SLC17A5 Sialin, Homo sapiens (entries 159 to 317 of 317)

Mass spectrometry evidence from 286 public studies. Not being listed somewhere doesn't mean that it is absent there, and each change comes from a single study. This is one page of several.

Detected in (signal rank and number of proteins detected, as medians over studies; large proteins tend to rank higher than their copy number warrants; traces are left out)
HAP1 cells — #5000 of 7100 (3 studies, 4000 to 6000)
A431 cells — #5300 of 7900 (1 study)
induced neurons — #5500 of 8700 (2 studies, 4200 to 6800)
cholangiocytes — #5100 of 7500 (1 study)
iPSC-derived astrocytes (Homo sapiens with JC polyomavirus) — #5200 of 7600 (1 study)
MDA-MB-468 cells — #6200 of 11000 (1 study)
SK-MEL-28 cells — #6300 of 11000 (1 study)
SW1463 cells — #5600 of 8600 (1 study)
cultured cancer cells — #5600 of 8300 (1 study)
trophectoderm-like cells — #5700 of 8600 (1 study)
DLD-1 cells — #6200 of 9300 (2 studies, 6000 to 6500)
LS180 cells — #6900 of 11000 (1 study)
prostate cancer cells — #6600 of 9600 (1 study)

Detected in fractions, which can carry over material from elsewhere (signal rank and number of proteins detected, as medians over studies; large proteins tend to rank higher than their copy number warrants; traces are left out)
ARPE-19 cells, late endosomes — #330 of 2400 (1 study)
HEK293T cells, lysosomes — #520 of 2700 (1 study)
amniotic fluid, extracellular vesicles — #600 of 3400 (1 study)
lung adenocarcinoma cell lines, membranes — #530 of 2200 (1 study)
SK-N-AS cells, plasma membrane — #800 of 4400 (1 study)
A549 cells, late endosomes (Homo sapiens with Influenza A virus) — #1000 of 7200 (1 study)
engineered vascular tissue, ECM-enriched extract (guanidine) — #1500 of 7800 (1 study)
engineered vascular tissue, soluble extract — #1500 of 8100 (1 study)
metastatic melanoma tissue, extracellular vesicles — #1400 of 6000 (1 study)
NBL-S cells, plasma membrane — #1300 of 4800 (1 study)
IMR-90 cells, soluble fraction — #1800 of 7100 (1 study)
foreskin fibroblasts, cytoplasm — #1700 of 5900 (1 study)

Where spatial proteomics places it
endoplasmic reticulum (UniProt gives basolateral cell membrane and cytoplasmic vesicle) — MRC-5 cells, fibroblasts, SGBS adipocytes, A549 cells
lysosome — HFFF2 cells, U2OS cells, SGBS preadipocytes

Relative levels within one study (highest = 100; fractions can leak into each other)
biliary tract cancer cell lines 100, stomach cancer cell lines 96, kidney cancer cell lines 91, ovary cancer cell lines 85, down to bone cancer cell lines 28
BT-549 cells 100, HCC1187 cells 90, HCC70 cells 63, HCC1937 cells 60, down to SK-BR-3 cells 42
CAL-51 cells 100, HCC1419 cells 56, HCC1143 cells 50, MDA-MB-157 cells 41, down to BT-20 cells 24
foreskin fibroblasts 100, induced pluripotent stem cells 42, embryoid bodies 31
G-361 cells 100, SK-MEL-3 cells 38, RPMI-7951 cells 36, SK-MEL-1 cells 34, down to A375 cells 17
COG-LL-355h cells 100, TMD5 cells 85, TALL-104 cells 84, SEM cells 65, down to KARPAS-45 cells 37
PLC/PRF/5 cells 100, Huh7 cells 40, Hep3B cells 34, SNU-387 cells 24, down to PH5CH hepatocytes 1
PLC/PRF/5 cells 100, Huh7 cells 41, Hep3B cells 34, SNU-387 cells 24, down to PH5CH-LTm cells 1
NOMO-1 cells 100, K562 cells 17, MOLM-16 cells 12

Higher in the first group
human 1BR3-hTERT immortalized fibroblasts; 6 Gy irradiation (48 h) vs untreated, in PBRM1 knockout cells: 2.6× (n=2)
human A375 melanoma cells; riboflavin-deficient vs 1 µM riboflavin medium, 144 h: 1.5× (n=5)
human A431 epidermoid carcinoma cells; gefitinib (48 h) vs untreated, both with control siRNA: 1.4× (n=3)
human A549 lung adenocarcinoma cells; bleomycin (60 ug/mL, 72 h) vs DMSO control: 1.6× (n=5)
human A673 Ewing sarcoma cells with doxycycline-inducible EWSR1-FLI1 shRNA; doxycycline-induced EWSR1-FLI1 knockdown vs untreated: 1.5× (n=3)
primary human brain microvascular endothelial cells expanded in culture; 100 µM paraquat (24 h) vs untreated: 1.6× (n=3)
engineered cardiac microtissues from human embryonic stem cell-derived cardiomyocytes and fibroblasts; hESC-macrophage engraftment vs no macrophages, day 3: 2.4× (n=7)
engineered cardiac microtissues from human embryonic stem cell-derived cardiomyocytes and fibroblasts; hESC-macrophage engraftment vs no macrophages, day 14: 2.3× (n=9)
differentiated epithelial cells of human colon organoids grown in vitro vs stem cells of human colon organoids grown in vitro; differentiated cells vs stem cells: 1.5× (n=3)
cultured human cells (FamB set); Torin plus ATR inhibitor vs Torin alone: 2.5× (n=4)
normal human dermal fibroblasts cultured in vitro; conversion into adipocyte-like cells vs non-converted fibroblasts: 3.5× (n=6)
human neural stem cells differentiated in culture for 14 days vs human neural stem cells in culture; 14 days of differentiation (PBS) vs undifferentiated: 1.7× (n=3)
human GSC456 glioblastoma stem cells; YRDC knockdown vs control knockdown, both in high threonine medium: 1.4× (n=4)
human Hap1 cells; chloroquine vs untreated: 2.4× (n=2)
human Hap1 cells; chloroquine vs untreated, both DDI2 knockout: 1.8× (n=2)
human HCC827 lung adenocarcinoma cells; gefitinib-resistant HCC827/GR vs parental HCC827: 3× (n=3)
human HEK293 cells; COX6B1 knockout vs wild type: 1.7× (n=3)
human HEK293 cells; ATP5F1B knockout vs wild type: 2× (n=3)
human HEK293 wild-type cells; hypoxia (1% O2, 1 week) vs normoxia (21% O2): 1.6× (n=3)
human HEK293T cells; chronic heat stress 39 °C for 4 days vs 37 °C, wild type: 1.8× (n=3)
human HEK293T cells; TIMMDC1 knockout vs wild type: 1.6× (n=3)
CD34-positive hematopoietic stem cells from mobilized peripheral blood of healthy donors, expanded in vitro; 14 days on 2D polystyrene vs day 0: 3.3× (n=4)
CD34-positive hematopoietic stem cells from mobilized peripheral blood of healthy donors, expanded in vitro; 14 days on 3D PDMS scaffolds vs day 0: 3.7× (n=4)
human embryonic stem cell-derived skeletal muscle myotubes (GENEA016 line) differentiated in culture; testosterone, follistatin and myokine cocktail combined vs untreated: 1.6× (n=3)
human HFFF-TERT fibroblasts, cell-surface glycoprotein enrichment; vaccinia virus infection (18 h) vs mock: 1.6× (n=2)
human HT-1080 fibrosarcoma cells; RSL3 vs vehicle (DMSO): 1.7× (n=3)
human HT29 colorectal cancer cells; PHD2 and GSTP1 double knockout vs control: 2.4× (n=3)
human Huh7 hepatoma cells; 10 mM FAC vs untreated: 1.6× (n=4)
NP-40-insoluble fraction of human IMR90 lung fibroblasts; replicative senescent vs proliferative, both ATP-supplemented: 2.3× (n=4)
NP-40-soluble fraction of human IMR90 lung fibroblasts; replicative senescent vs proliferative: 1.8× (n=4)
NP-40-soluble fraction of human IMR90 lung fibroblasts; replicative senescent vs proliferative, both ATP-supplemented: 1.9× (n=4)
total lysate of human IMR90 lung fibroblasts; replicative senescent vs proliferative: 1.9× (n=4)
proliferative early-passage human IMR90 lung fibroblasts; DMAG-17 (3 days) vs untreated: 1.7× (n=3)
human IMR90 lung fibroblasts; replicative senescence vs proliferative cells: 1.6× (n=4)
human IMR90 lung fibroblasts; replicative senescence vs proliferative: 1.6× (n=4)
human IMR90 lung fibroblasts; replicative senescence vs proliferative, both treated with 8 uM Bortezomib for 4 h: 1.7× (n=4)
induced hepatocytes differentiated from human iPSCs in culture vs human induced pluripotent stem cells; induced hepatocytes vs iPSCs, both control: 2.6× (n=5)
human iPSC-derived cells carrying doxycycline-inducible NGN2, cultured feeder-free; day 14 of neuronal induction vs undifferentiated iPSCs: 1.7× (n=3)
human induced pluripotent stem cells differentiated into keratinocytes in culture; day 17 of differentiation vs day 0: 5.5× (n=5)
human Ff-I01 iPSCs differentiated into hepatocyte-like cells in 2D culture; day 7 of differentiation vs day 0 iPSCs: 2.1× (n=3)
human Ff-I01 iPSCs differentiated into hepatocyte-like cells in 2D culture; day 9 of differentiation vs day 0 iPSCs: 2.7× (n=3)
human Ff-I01 iPSCs differentiated into hepatocyte-like cells in 2D culture; day 11 of differentiation vs day 0 iPSCs: 4.7× (n=3)
human Ff-I01 iPSCs differentiated into hepatocyte-like cells in 2D culture; day 13 of differentiation vs day 0 iPSCs: 7.6× (n=3); this study has 2 more such comparisons
human jejunal enteroids derived from adult stem cells; basal-out suspension culture vs Matrigel culture, both in differentiation medium for 6 days: 2.2× (n=4)
human jejunal enteroids derived from adult stem cells; apical-out suspension culture vs Matrigel culture, both in differentiation medium for 6 days: 2.6× (n=4)
human K029A melanoma cells; pitavastatin (24 h) vs DMSO, in BRAF-inhibitor resistant cells: 1.6× (n=3)
lysosomes isolated by Lyso-IP from human K562 CRISPRi cells (total lysosomal extract); MYLIP knockdown vs non-targeting control: 1.6× (n=3)
immortalized human KM155C25 skeletal muscle satellite cells; differentiation day 1 (24 h) vs proliferating myoblasts (day -1): 1.3× (n=3)
immortalized human KM155C25 skeletal muscle satellite cells; differentiation day 3 (72 h) vs proliferating myoblasts (day -1): 1.3× (n=3)
immortalized human KM155C25 skeletal muscle satellite cells; differentiation day 4 (96 h) vs proliferating myoblasts (day -1): 1.4× (n=3)
fresh-frozen tumour tissue from patients with liver or bile duct cancers; hepatocellular carcinoma vs intrahepatic cholangiocarcinoma on normal liver: 2.7× (n=6)
immune cell-depleted cell pellets (tumor, hepatocyte and stromal cells) from liver tissue of patients with hepatocellular carcinoma; hepatocellular carcinoma tumor vs adjacent non-tumorous liver: 2× (n=29)
human LNCaP cells grown in charcoal-stripped serum medium; 10 nM R1881 vs ethanol vehicle: 2.2× (n=3)
human LNCaP cells; compound T (48 h) vs DMSO: 1.6× (n=3)
monocyte-derived myeloid cells from healthy human blood donors vs monocytes from healthy human blood donors; M1 macrophages vs monocytes: 2.8× (n=3)
monocyte-derived myeloid cells from healthy human blood donors vs monocytes from healthy human blood donors; M2 macrophages vs monocytes: 2.6× (n=3)
cytosolic fraction of human MB135 myoblasts with inducible PABPN1 Ala16; doxycycline-induced expanded PABPN1 (Ala16) vs vehicle: 1.7× (n=3)
human MCF-7 breast cancer cells FACS-sorted from 3D spheroids; co-culture with neural progenitor cells vs spheroids alone: 1.4× (n=4)
human MDA-MB-231 breast cancer cells; palbociclib (7 days) vs DMSO, in serum-containing medium: 3.5× (n=2)
human MDA-MB-231 breast cancer cells; palbociclib (7 days) vs DMSO, serum-free medium for the last 24 h: 3.1× (n=3)
human PANC-1 pancreatic cancer cells; RMC-7977 (168 h) vs DMSO: 3.5× (n=3)
human pancreatic ductal adenocarcinoma cells; sotorasib (3 days) vs DMSO: 1.8× (n=3)
human pancreatic ductal adenocarcinoma cells; sotorasib plus JWJ-01-306 vs sotorasib alone (3 days): 1.7× (n=3)
human pancreatic ductal adenocarcinoma cells; sotorasib (5 days) vs DMSO: 1.8× (n=3)
human pancreatic ductal adenocarcinoma cells; JWJ-01-306 (5 days) vs DMSO: 2.5× (n=3)
human pancreatic ductal adenocarcinoma cells; sotorasib plus JWJ-01-306 vs sotorasib alone (5 days): 2.1× (n=3)
human PaTu-8902 pancreatic cancer cells; 500 nM brequinar (7 days) vs DMSO: 1.6× (n=3)
human PC3 cells; compound T (48 h) vs DMSO: 1.8× (n=3)
laser-microdissected cells from formalin-fixed prostate tissue of a patient with signet ring cell carcinoma; signet ring carcinoma cells vs non-cancerous epithelial cells: 2.1× (n=3)
in vitro differentiated human SGBS adipocytes; 10 µM TBBPA vs DMSO (8 days): 1.8× (n=4)
human SH-SY5Y neuroblastoma cells; differentiated vs undifferentiated, wild type: 3.9× (n=3)
human SH-SY5Y neuroblastoma cells; retinoic acid in 10% FBS for 6 days vs undifferentiated: 3.7× (n=3)
human SH-SY5Y neuroblastoma cells; retinoic acid then retinoic acid plus TPA in 10% FBS for 6 days vs undifferentiated: 2.5× (n=3)
human SH-SY5Y neuroblastoma cells; differentiation for 10 days vs undifferentiated, wild type: 4.8× (n=3)
human SW1222 colorectal cancer cells; hypoxia vs normoxia, both at pH 6.4: 1.8× (n=3)
PMA-differentiated human THP-1 macrophages vs human THP-1 cells; PMA-differentiated M0 macrophages vs undifferentiated THP-1 monocytes: 2.3× (n=3)
small extracellular vesicles from human triple-negative breast cancer cells; chloroquine vs untreated: 1.4× (n=3)
human naive pluripotent stem cells differentiated in 2D culture toward trophectoderm; 2% DMSO vs N2B27 medium without DMSO: 1.6×
human U251 glioblastoma cells under continuous temozolomide treatment; temozolomide for 21 days vs untreated: 1.6× (n=5)
human WI-38 fibroblast cells; aging vs control: 2.7×

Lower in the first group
human acute myeloid leukaemia cells; TGS1 knockdown vs control shRNA: 1.8× (n=3)
differentiated polarized monolayers of human ARPE-19 cells; LPS (24 h) vs untreated: 1.3× (n=3)
human Caco-2 cells; TNFa-mix vs untreated: 1.7× (n=6)
embryoid bodies differentiated from human hi12 iPSCs vs human hi12 induced pluripotent stem cells; embryoid bodies vs iPSCs: 1.4× (n=3)
immature hepatocytes (day 16 of differentiation) derived from human embryonic stem cells; HNF4A DNA-binding domain deletion vs wild type, at day 16: 8.2× (n=4)
human HT-1080 cells; NCGC-6782 (1 µM, 24 h) vs DMSO: 2.4× (n=4)
human induced pluripotent stem cells 201B7 vs human dermal fibroblasts HDF1388 in culture; iPSC 201B7 vs parental dermal fibroblasts: 5.2× (n=3)
human induced pluripotent stem cells differentiated into keratinocytes in culture; passage 0 vs day 17 of differentiation: 4.1× (n=5)
human K029A melanoma cells; chronic BRAF-inhibitor resistant vs parental, both DMSO-treated: 2.7× (n=3)
human K029A melanoma cells; pitavastatin plus GGPP vs pitavastatin alone, in BRAF-inhibitor resistant cells: 1.5× (n=3)
human LNCaP prostate cancer cells vs human RWPE-1 benign prostate epithelial cells; LNCaP prostate cancer cells vs benign RWPE-1 cells, both in MEM: 1.6× (n=3)
membrane proteins from human lung adenocarcinoma cell lines; CL1-5 cell line vs CL1-0 cell line: 5.4× (n=3)
human MDA-MB-231 breast cancer cells; Melbourne Medium vs conventional DMEM, both in 2D culture: 1.6× (n=4)
human RD-ES Ewing sarcoma cells with doxycycline-inducible EWSR1-FLI1 shRNA; doxycycline-induced EWSR1-FLI1 knockdown vs untreated: 2× (n=3)
human induced pluripotent stem cell-derived retinal pigment epithelium monolayers; 48 h after enzymatic dissociation vs undissociated monolayer: 1.8× (n=3)
human RPE1 cells arrested in G1 with palbociclib; palbociclib alone (enlarged) vs palbociclib plus Torin1 for 6 days: 1.4× (n=3)
human RWPE-1 benign prostate epithelial cells; KSFM vs MEM culture medium in RWPE-1 cells: 1.6× (n=3)
human UM-Chor1 chordoma cells expressing Cas9; TBXT-inhibiting DARPin D4 vs control DARPin E3_5, both with IGFBP3 knockout: 1.5× (n=3)
urine of people in living kidney transplantation; recipients 1 year after transplantation vs donors before transplantation: 2.9× (n=4)

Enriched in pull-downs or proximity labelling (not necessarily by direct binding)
lysosome immunoprecipitations from human 293T cells expressing tagged TMEM192; TMEM192-3xHA vs TMEM192-2xFLAG IP, in parental cells: quantified only in PAR HA LysoIP (n=4)
lysosome immunoprecipitations from human 293T cells expressing tagged TMEM192; TMEM192-3xHA vs TMEM192-2xFLAG IP, in TECPR2 mutant cells: quantified only in MUT HA LysoIP (n=4)
acyl-biotin exchange pull-downs from human HEK293T cells; with hydroxylamine vs without hydroxylamine: quantified only in with hydroxylamine (n=2)
anti-FLAG pull-downs from human Huh7 cells expressing FLAG-tagged dengue virus envelope protein; wild-type envelope pull-down vs control pull-down: 13× (n=3)
anti-FLAG pull-downs from human Huh7 cells expressing FLAG-tagged dengue virus envelope protein; E273T envelope pull-down vs control pull-down: 11× (n=3)
primary high-grade serous ovarian cancer cells derived from patient ascites and cultured ex vivo; 3D spheres enriched for cancer stem cells vs adherent 2D culture: 3.5× (n=10)

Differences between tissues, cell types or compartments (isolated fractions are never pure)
Homo sapiens A549 cells; late vs early endosomes, infected without amphotericin B: 10× higher (n=3)
Homo sapiens CD4+ T cells; membrane/organelle fraction vs cytosol, resting cells: 4.1× higher (n=3)
cortical brain tissue of healthy adult humans; isolated cerebral vessels vs bulk cortical tissue: 3.7× higher (n=4)
Homo sapiens; embryonic stem cells vs foreskin fibroblasts: quantified only in Fibroblasts (n=3)
Homo sapiens; fibroblasts vs iPSCs: 2.4× higher (n=3)
Homo sapiens foreskin fibroblasts; nuclear vs cytoplasmic fraction, mock-infected: 2× lower (n=3)
Homo sapiens; hepatic stellate cells vs hepatocytes: 5.7× higher (n=3)
Homo sapiens; liver sinusoidal endothelial cells vs hepatocytes: 3.1× higher (n=3)
extracellular vesicles from human MDA-MB-231 breast cancer cells; MoVes vs small EVs: 1.9× lower (n=3)

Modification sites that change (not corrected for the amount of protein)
S16 phosphorylation (Q9NRA2): human 59M ovarian cancer cells; CT45 siRNA vs control siRNA, carboplatin: 1.8× lower (n=4)
S16 phosphorylation (Q9NRA2): human cardiac myocytes (HCM) in culture; 10% serum (10 min) vs untreated: 1.6× lower (n=4)
S16 phosphorylation (Q9NRA2): human pancreatic ductal adenocarcinoma cells; copanlisib plus subasumstat (24 h) vs vehicle control (24 h): 2.7× higher (n=3)
S16 phosphorylation (Q9NRA2): differentiated human SGBS adipocytes at day 12; 2 µM rosiglitazone vs solvent control: quantified only in solvent (n=4)
S16 phosphorylation (Q9NRA2): differentiated human SGBS adipocytes at day 12 vs human SGBS preadipocytes; differentiated adipocytes (solvent) vs preadipocytes: 4.4× higher (n=4)
S16 phosphorylation (Q9NRA2): human pluripotent stem cells differentiating into cerebral organoids; 4 days vs 0 min of differentiation: 2.1× lower (n=4)
S16 phosphorylation (Q9NRA2): human pluripotent stem cells differentiating into cerebral organoids; 8 days vs 0 min of differentiation: 1.8× lower (n=4)
S16 phosphorylation (Q9NRA2): human U251 glioblastoma cells; 10 µM L41 (72 h) vs untreated: 2× higher (n=4)
S3 phosphorylation (Q9NRA2): human MDA-MB-231 breast cancer cells; PPP1R9B knockout vs parental cells: 6.1× higher (n=3)